CCDC50 – Coiled-coil domain containing 50 in Chlorocebus sabaeus

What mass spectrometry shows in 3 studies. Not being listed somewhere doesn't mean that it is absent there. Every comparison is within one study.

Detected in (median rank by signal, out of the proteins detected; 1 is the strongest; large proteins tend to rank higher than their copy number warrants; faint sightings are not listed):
- Vero E6 cells  #1600 of 5100 (2 studies)
- Vero E6 cells (Chlorocebus sabaeus with Severe acute respiratory syndrome coronavirus 2)  #1700 of 5200 (2 studies, 1400 to 2100)
- COS-7 cells  #3500 of 7900 (1 study)